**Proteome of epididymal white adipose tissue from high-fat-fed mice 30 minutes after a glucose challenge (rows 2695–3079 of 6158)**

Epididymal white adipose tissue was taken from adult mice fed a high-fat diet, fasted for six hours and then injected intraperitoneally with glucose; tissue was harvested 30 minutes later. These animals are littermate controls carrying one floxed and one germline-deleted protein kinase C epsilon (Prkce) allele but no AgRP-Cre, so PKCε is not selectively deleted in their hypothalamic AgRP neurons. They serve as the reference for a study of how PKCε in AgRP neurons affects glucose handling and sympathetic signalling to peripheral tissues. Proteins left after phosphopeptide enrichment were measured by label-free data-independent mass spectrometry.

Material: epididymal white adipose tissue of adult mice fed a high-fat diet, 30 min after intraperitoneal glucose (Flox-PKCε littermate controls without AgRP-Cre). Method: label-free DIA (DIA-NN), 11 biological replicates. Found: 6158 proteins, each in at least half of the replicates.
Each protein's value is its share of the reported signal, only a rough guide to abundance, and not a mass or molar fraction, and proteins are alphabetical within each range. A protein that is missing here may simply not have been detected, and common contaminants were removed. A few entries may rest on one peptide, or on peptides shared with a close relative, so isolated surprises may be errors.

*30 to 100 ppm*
3110040N11Rik; Palmitoyl-protein thioesterase ABHD10, mitochondrial (Abhd10); Acyl-coenzyme A thioesterase 8 (Acot8); Gamma-adducin (Add3); Arf-GAP domain and FG repeat-containing protein 1 (Agfg1); Arf-GAP domain and FG repeat-containing protein 2 (Agfg2); 1-acyl-sn-glycerol-3-phosphate acyltransferase alpha (Agpat1); Protein ELYS (Ahctf1); Aminoacyl tRNA synthase complex-interacting multifunctional protein 2 (Aimp2); Akr1c14; Proline-rich AKT1 substrate 1 (Akt1s1); Aldehyde dehydrogenase family 16 member A1 (Aldh16a1); Aldehyde dehydrogenase family 3 member B1 (Aldh3b1); Alkaline phosphatase, tissue-nonspecific isozyme (Alpl); AMP deaminase 3 (Ampd3); Ankyrin repeat domain-containing protein 13A (Ankrd13a).
Serine/threonine-protein phosphatase 6 regulatory ankyrin repeat subunit B (Ankrd44); ADP-ribosylation factor GTPase-activating protein 3 (Arfgap3); Rho guanine nucleotide exchange factor 12 (Arhgef12); Damage-control phosphatase ARMT1 (Armt1); Autophagy-related protein 16-1 (Atg16l1); Autophagy protein 5 (Atg5); Protein bicaudal D homolog 2 (Bicd2); Transcription factor BTF3 (Btf3); Protein BUD31 homolog (Bud31); Complement component C8 gamma chain (C8g); Complement component C9 (C9); Multifunctional protein CAD (Cad); Calcium/calmodulin-dependent protein kinase type II subunit gamma (Camk2g); Peripheral plasma membrane protein CASK (Cask); Cell division cycle and apoptosis regulator protein 1 (Ccar1); Cell cycle and apoptosis regulator protein 2 (Ccar2).
Coiled-coil domain-containing protein 124 (Ccdc124); Coiled-coil domain-containing protein 25 (Ccdc25); Coiled-coil domain-containing protein 50 (Ccdc50); Coiled-coil domain-containing protein 90B, mitochondrial (Ccdc90b); SLAM family member 5 (Cd84); Cyclin-dependent kinase 17 (Cdk17); Ceramide synthase 2 (Cers2); Choline dehydrogenase, mitochondrial (Chdh); Charged multivesicular body protein 6 (Chmp6); Methylosome subunit pICln (Clns1a); CCR4-NOT transcription complex subunit 9 (Cnot9); Conserved oligomeric Golgi complex subunit 2 (Cog2); Coatomer subunit gamma-2 (Copg2); Coatomer subunit zeta-2 (Copz2); Ubiquinone biosynthesis monooxygenase COQ6, mitochondrial (Coq6); Carboxypeptidase D (Cpd).
Cleavage and polyadenylation specificity factor subunit 2 (Cpsf2); Cullin-4A (Cul4a); NADPH oxidase 2 (Cybb); Cytochrome P450 20A1 (Cyp20a1); Lanosterol 14-alpha demethylase (Cyp51a1); Cytohesin-4 (Cyth4); UPF0462 protein C4orf33 homolog (D3Ertd751e); Disheveled-associated activator of morphogenesis 1 (Daam1); Serine/threonine-protein kinase DCLK1 (Dclk1); DDRGK domain-containing protein 1 (Ddrgk1); Protein diaphanous homolog 2 (Diaph2); Mitochondrial import inner membrane translocase subunit TIM14 (Dnajc19); DNA (cytosine-5)-methyltransferase 1 (Dnmt1); Dr1-associated corepressor (Drap1); Dual specificity protein phosphatase 23 (Dusp23); Ear6.
EH domain-binding protein 1-like protein 1 (Ehbp1l1); Eukaryotic translation initiation factor 1 (Eif1); Translation initiation factor eIF2B subunit delta (Eif2b4); Eukaryotic translation initiation factor 4 gamma 3 (Eif4g3); Eukaryotic translation initiation factor 4H (Eif4h); EARP and GARP complex-interacting protein 1 (Eipr1); Endonuclease G, mitochondrial (Endog); Bis(5'-adenosyl)-triphosphatase enpp4 (Enpp4); Junctional adhesion molecule A (F11r); FAS-associated factor 1 (Faf1); Oxaloacetate tautomerase FAHD1, mitochondrial (Fahd1); Peptidyl-prolyl cis-trans isomerase FKBP5 (Fkbp5); Peptidyl-prolyl cis-trans isomerase FKBP8 (Fkbp8); Protein flightless-1 homolog (Flii); Follistatin-related protein 1 (Fstl1); Tissue alpha-L-fucosidase (Fuca1).
Galactocerebrosidase (Galc); N-acetylgalactosamine-6-sulfatase (Galns); Glutamine amidotransferase-like class 1 domain-containing protein 1 (Gatd1); Gamma-glutamylcyclotransferase (Ggct); Guanine nucleotide-binding protein G(o) subunit alpha (Gnao1); Glypican-1 (Gpc1); Alanine aminotransferase 2 (Gpt2); GRAM domain-containing protein 4 (Gramd4); Growth factor receptor-bound protein 14 (Grb14); Glutathione S-transferase Mu 4 (Gstm4); Guanylate cyclase soluble subunit beta-1 (Gucy1b1); Interferon-induced very large GTPase 1 (Gvin1); Glycophorin-C (Gypc); Hydroxymethylglutaryl-CoA lyase, mitochondrial (Hmgcl); Hnrnph3; Heat shock factor-binding protein 1 (Hsbp1).
11-beta-hydroxysteroid dehydrogenase 1 (Hsd11b1); Heat shock 70 kDa protein 13 (Hspa13); 17S U2 SnRNP complex component HTATSF1 (Htatsf1); Voltage-gated hydrogen channel 1 (Hvcn1); Intercellular adhesion molecule 1 (Icam1); Intercellular adhesion molecule 2 (Icam2); Interferon-activable protein 205-A (Ifi205a); Interleukin enhancer-binding factor 3 (Ilf3); 2-hydroxyacyl-CoA lyase 2 (Ilvbl); Inositol polyphosphate 1-phosphatase (Inpp1); IQ motif and SEC7 domain-containing protein 1 (Iqsec1); E3 ubiquitin-protein ligase Itchy (Itch); T-cell immunomodulatory protein (Itfg1); Inositol-tetrakisphosphate 1-kinase (Itpk1); Jupiter microtubule associated homolog 1 (Jpt1); KN motif and ankyrin repeat domain-containing protein 3 (Kank3).
BTB/POZ domain-containing adapter for CUL3-mediated RhoA degradation protein 3 (Kctd10); Kinesin light chain 1 (Klc1); Importin subunit alpha-7 (Kpna6); Keratin, type II cytoskeletal 7 (Krt7); Serine beta-lactamase-like protein LACTB, mitochondrial (Lactb); Galectin-related protein (Lgalsl); LIM domain-containing protein 2 (Limd2); Protein lin-7 homolog C (Lin7c); Leucine-rich melanocyte differentiation-associated protein (Lrmda); U6 snRNA-associated Sm-like protein LSm8 (Lsm8); Lysozyme C-2 (Lyz2); Endoplasmic reticulum mannosyl-oligosaccharide 1,2-alpha-mannosidase (Man1b1); Microtubule-associated protein 1 light chain 3 beta (Map1lc3b); Microtubule-associated protein RP/EB family member 2 (Mapre2); Methylmalonyl-CoA epimerase, mitochondrial (Mcee); DNA replication licensing factor MCM6 (Mcm6).
Methyltransferase-like 26 (Mettl26); Microfibril-associated glycoprotein 4 (Mfap4); Major facilitator superfamily domain-containing protein 10 (Mfsd10); Corrinoid adenosyltransferase MMAB (Mmab); Large ribosomal subunit protein bL12m (Mrpl12); Large ribosomal subunit protein uL14m (Mrpl14); Small ribosomal subunit protein uS7m (Mrps7); Methionine-R-sulfoxide reductase B3, mitochondrial (Msrb3); Myotubularin-related protein 9 (Mtmr9); Myeloid-associated differentiation marker (Myadm); Myb-binding protein 1A (Mybbp1a); N-acetylglucosamine-1-phosphodiester alpha-N-acetylglucosaminidase (Nagpa); Asparaginyl-tRNA synthetase (Nars2); NADH dehydrogenase [ubiquinone] 1 alpha subcomplex subunit 3 (Ndufa3); Adaptin ear-binding coat-associated protein 1 (Necap1); Neuronal growth regulator 1 (Negr1).
Neudesin (Nenf); Nucleolar and coiled-body phosphoprotein 1 (Nolc1); Cytosolic 5'-nucleotidase 3A (Nt5c3a); Diphosphoinositol polyphosphate phosphohydrolase 2 (Nudt4); Protein numb homolog (Numb); Nucleoporin Nup43 (Nup43); Nuclear pore glycoprotein p62 (Nup62); Oxysterol-binding protein-related protein 10 (Osbpl10); Oxysterol-binding protein-related protein 2 (Osbpl2); Prolyl 4-hydroxylase subunit alpha-1 (P4ha1); Protein mono-ADP-ribosyltransferase PARP14 (Parp14); Protein mono-ADP-ribosyltransferase PARP9 (Parp9); Pcdh1; Procollagen C-endopeptidase enhancer 1 (Pcolce); Choline-phosphate cytidylyltransferase A (Pcyt1a); [Pyruvate dehydrogenase [acetyl-transferring]]-phosphatase 1, mitochondrial (Pdp1).
Peroxisomal membrane protein 11A (Pex11a); GPI inositol-deacylase (Pgap1); Phosphoacetylglucosamine mutase (Pgm3); Pleckstrin homology-like domain family B member 2 (Phldb2); Phospholipid phosphatase 1 (Plpp1); Plasmalemma vesicle-associated protein (Plvap); Plexin-D1 (Plxnd1); Pyridoxine-5'-phosphate oxidase (Pnpo); Podocan (Podn); GDP-fucose protein O-fucosyltransferase 2 (Pofut2); Serine/threonine-protein phosphatase 6 regulatory subunit 1 (Ppp6r1); cAMP-dependent protein kinase type II-alpha regulatory subunit (Prkar2a); Protein kinase C iota type (Prkci); Protein arginine N-methyltransferase 5 (Prmt5); Phosphoribosyl pyrophosphate synthase-associated protein 1 (Prpsap1); Proteasome subunit beta type-10 (Psmb10).
Proteasome assembly chaperone 1 (Psmg1); Focal adhesion kinase 1 (Ptk2); Phosphatidylglycerophosphatase and protein-tyrosine phosphatase 1 (Ptpmt1); Receptor-type tyrosine-protein phosphatase alpha (Ptpra); Periodic tryptophan protein 1 homolog (Pwp1); Peroxisomal membrane protein 4 (Pxmp4); Pyrroline-5-carboxylate reductase 1, mitochondrial (Pycr1); Ras-related protein Rab-4B (Rab4b); Rab GTPase-activating protein 1 (Rabgap1); Ankycorbin (Rai14); Ran-binding protein 6 (Ranbp6); Rbm10; Protein RCC2 (Rcc2); Receptor expression-enhancing protein 3 (Reep3); Large ribosomal subunit protein eL33 (Rpl35a); Ras-related GTP-binding protein D (Rragd).
Scaffold attachment factor B2 (Safb2); U4/U6.U5 tri-snRNP-associated protein 1 (Sart1); SAM and SH3 domain-containing protein 1 (Sash1); Secretory carrier-associated membrane protein 2 (Scamp2); Secretory carrier-associated membrane protein 4 (Scamp4); N-terminal kinase-like protein (Scyl1); Serine protease inhibitor A3M (Serpina3m); Serpinb6b; Actin-histidine N-methyltransferase (Setd3); SH3 domain-binding glutamic acid-rich-like protein 2 (Sh3bgrl2); Leucine-rich repeat protein SHOC-2 (Shoc2); Electrogenic aspartate/glutamate antiporter SLC25A12, mitochondrial (Slc25a12); Mitochondrial thiamine pyrophosphate carrier (Slc25a19); Asc-type amino acid transporter 1 (Slc7a10); SWI/SNF complex subunit SMARCC2 (Smarcc2); Structural maintenance of chromosomes protein 1A (Smc1a).
Protein-lysine N-trimethyltransferase SMYD5 (Smyd5); Synaptosomal-associated protein 47 (Snap47); Vacuolar-sorting protein SNF8 (Snf8); U5 small nuclear ribonucleoprotein 40 kDa protein (Snrnp40); U2 small nuclear ribonucleoprotein B'' (Snrpb2); Sorting nexin-33 (Snx33); Signal peptidase complex subunit 3 (Spcs3); Serrate RNA effector molecule homolog (Srrt); Single-stranded DNA-binding protein, mitochondrial (Ssbp1); Suppressor of tumorigenicity 7 protein (St7); StAR-related lipid transfer protein 5 (Stard5); Signal transducer and activator of transcription 5A (Stat5a); Serine/threonine-protein kinase 38-like (Stk38l); Syntaxin-8 (Stx8); Syntaxin-binding protein 2 (Stxbp2); Small ubiquitin-related modifier 2 (Sumo2).
Transcription elongation factor SPT6 (Supt6h); Serine/threonine-protein kinase TAO3 (Taok3); Antigen peptide transporter 2 (Tap2); Threonine--tRNA ligase, mitochondrial (Tars2); TRPM8 channel-associated factor 2 (Tcaf2); Tcirg1; Testis development-related protein (Tdrp); THUMP domain-containing protein 1 (Thumpd1); Transmembrane protein 245 (Tmem245); Mitochondrial import receptor subunit TOM34 (Tomm34); Tryptase beta-2 (Tpsb2); Trafficking protein particle complex subunit 4 (Trappc4); E3 ubiquitin-protein ligase TRIM34A (Trim34a); E3 ubiquitin-protein ligase TRIM47 (Trim47); TSC22 domain family protein 2 (Tsc22d2); Thiosulfate sulfurtransferase (Tst).
Thioredoxin domain-containing protein 15 (Txndc15); U2 snRNP-associated SURP motif-containing protein (U2surp); Ubiquitin-conjugating enzyme E2 B (Ube2b); Ubiquitin-conjugating enzyme E2 G2 (Ube2g2); Ubiquitin-conjugating enzyme E2 variant 2 (Ube2v2); E3 ubiquitin-protein ligase UBR4 (Ubr4); UBX domain-containing protein 6 (Ubxn6); Uridine-cytidine kinase 1 (Uck1); Uridine-cytidine kinase-like 1 (Uckl1); Uracil phosphoribosyltransferase homolog (Uprt); Vesicle-associated membrane protein 8 (Vamp8); Vacuolar protein sorting-associated protein 11 homolog (Vps11); von Willebrand factor (Vwf); WASH complex subunit 2 (Washc2); Zinc finger and BTB domain-containing protein 20 (Zbtb20); Zinc finger CCCH domain-containing protein 15 (Zc3h15).
Zinc finger protein-like 1 (Zfpl1).

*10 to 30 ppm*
ATP-binding cassette sub-family D member 1 (Abcd1); ATP-binding cassette sub-family F member 3 (Abcf3); Monoacylglycerol lipase ABHD6 (Abhd6); Arf-GAP with coiled-coil, ANK repeat and PH domain-containing protein 2 (Acap2); Acyl-CoA-binding domain-containing protein 5 (Acbd5); Activity-dependent neuroprotector homeobox protein (Adnp); Protein argonaute-2 (Ago2); 1,5-anhydro-D-fructose reductase (Akr1e2); Alpha-1,2-mannosyltransferase ALG9 (Alg9); AMP deaminase 2 (Ampd2); Anoctamin-6 (Ano6).
Amyloid beta A4 precursor protein-binding family B member 1-interacting protein (Apbb1ip); ADP-ribosylation factor-like protein 1 (Arl1); Arpin (Arpin); Bcl-2 homologous antagonist/killer (Bak1); Cholinesterase (Bche); Bromodomain-containing protein 2 (Brd2); Complement component C6 (C6); OX-2 membrane glycoprotein (Cd200); Cyclin-dependent kinase 4 inhibitor C (Cdkn2c); Chromodomain-helicase-DNA-binding protein 4 (Chd4); Putative lipid scramblase CLPTM1 (Clptm1).
CKLF-like MARVEL transmembrane domain-containing protein 6 (Cmtm6); Calponin-1 (Cnn1); COMM domain-containing protein 7 (Commd7); Cystathionine gamma-lyase (Cth); ATP-dependent RNA helicase DDX3Y (Ddx3y); DnaJ homolog subfamily B member 1 (Dnajb1); Dolichol-phosphate mannosyltransferase subunit 3 (Dpm3); EF-hand calcium-binding domain-containing protein 14 (Efcab14); Ephrin type-B receptor 4 (Ephb4); ELKS/Rab6-interacting/CAST family member 1 (Erc1); Exocyst complex component 6B (Exoc6b).
Protein FAM50A (Fam50a); Peptidyl-prolyl cis-trans isomerase FKBP10 (Fkbp10); Fubp3; H/ACA ribonucleoprotein complex subunit 1 (Gar1); GDP-mannose 4,6 dehydratase (Gmds); Bifunctional UDP-N-acetylglucosamine 2-epimerase/N-acetylmannosamine kinase (Gne); Golgin subfamily A member 5 (Golga5); Golgi integral membrane protein 4 (Golim4); Adenosine 5'-monophosphoramidase HINT3 (Hint3); Hyaluronidase-2 (Hyal2); Interferon-induced transmembrane protein 3 (Ifitm3).
Phosphatidylinositol 3,4,5-trisphosphate 5-phosphatase 1 (Inpp5d); IST1 homolog (Ist1); Lysine-specific histone demethylase 1A (Kdm1a); Kinesin-like protein KIF12 (Kif12); Kelch domain-containing protein 7A (Klhdc7a); Plasma kallikrein (Klkb1); Lymphocyte antigen 6A-2/6E-1 (Ly6a); Microtubule-associated protein 1 light chain 3 alpha (Map1lc3a); Methionine aminopeptidase 1 (Metap1); Molybdenum cofactor sulfurase (Mocos); Motile sperm domain-containing protein 2 (Mospd2).
U3 small nucleolar ribonucleoprotein protein MPP10 (Mphosph10); Large ribosomal subunit protein mL42 (Mrpl42); Small ribosomal subunit protein mS22 (Mrps22); Small ribosomal subunit protein bS1m (Mrps28); Myotubularin (Mtm1); N6amt1; Serine/threonine-protein kinase Nek9 (Nek9); Nuclear factor NF-kappa-B p105 subunit (Nfkb1); Nucleolar protein 56 (Nop56); Nucleoplasmin-3 (Npm3); Nuclear receptor-binding protein (Nrbp1).
Cytosolic Fe-S cluster assembly factor NUBP2 (Nubp2); Nucleobindin-2 (Nucb2); Nuclear pore complex protein Nup160 (Nup160); Protein odr-4 homolog (Odr4); Oxysterol-binding protein 1 (Osbp); Papilin (Papln); Protein mono-ADP-ribosyltransferase PARP12 (Parp12); Prefoldin subunit 6 (Pfdn6); Phytanoyl-CoA hydroxylase-interacting protein (Phyhip); Plakophilin-4 (Pkp4); 5'-3' exonuclease PLD4 (Pld4).
Proteolipid protein 2 (Plp2); Protein phosphatase 1G (Ppm1g); Protein phosphatase methylesterase 1 (Ppme1); 5'-AMP-activated protein kinase subunit beta-1 (Prkab1); Protein kinase C delta type (Prkcd); Protein arginine N-methyltransferase 1 (Prmt1); Psmb9; Prostaglandin G/H synthase 1 (Ptgs1); Tyrosine-protein phosphatase non-receptor type 1 (Ptpn1); Pyrroline-5-carboxylate reductase 2 (Pycr2); R3hdm1.
Rab3 GTPase-activating protein catalytic subunit (Rab3gap1); Ras GTPase-activating protein 4 (Rasa4); Receptor-interacting serine/threonine-protein kinase 2 (Ripk2); RNA polymerase II-associated protein 3 (Rpap3); Myotubularin-related protein 13 (Sbf2); Semaphorin-4D (Sema4d); Histone-lysine N-methyltransferase SETD7 (Setd7); Splicing factor 3A subunit 2 (Sf3a2); SH3 and multiple ankyrin repeat domains protein 3 (Shank3); Sedoheptulokinase (Shpk); Tyrosine-protein phosphatase non-receptor type substrate 1 (Sirpa).
Electrogenic aspartate/glutamate antiporter SLC25A13, mitochondrial (Slc25a13); Peroxisomal membrane protein PMP34 (Slc25a17); Solute carrier family 38 member 10 (Slc38a10); Sarcolemmal membrane-associated protein (Slmap); Histone-lysine N-methyltransferase SMYD3 (Smyd3); U5 small nuclear ribonucleoprotein 200 kDa helicase (Snrnp200); Ankyrin repeat domain-containing protein SOWAHC (Sowahc); SPARC-like protein 1 (Sparcl1); Srp72; Signal recognition particle 9 kDa protein (Srp9); Serine/threonine-protein kinase 25 (Stk25).
Transmembrane protein 11, mitochondrial (Tmem11); Tumor necrosis factor alpha-induced protein 8 (Tnfaip8); Mitochondrial import receptor subunit TOM22 homolog (Tomm22); DNA topoisomerase 2-beta (Top2b); EKC/KEOPS complex subunit Tprkb (Tprkb); Trafficking protein particle complex subunit 12 (Trappc12); Tripartite motif-containing protein 3 (Trim3); Tetraspanin-14 (Tspan14); Alpha-taxilin (Txlna); E3 ubiquitin-protein ligase UHRF2 (Uhrf2); Protein unc-119 homolog A (Unc119).
Vacuolar protein sorting-associated protein 16 homolog (Vps16); Serine/threonine-protein kinase VRK1 (Vrk1); WD repeat-containing protein 18 (Wdr18); WD repeat-containing protein 26 (Wdr26); Serine/threonine-protein kinase WNK1 (Wnk1); Protein YIF1B (Yif1b); Zinc finger protein ZPR1 (Zpr1).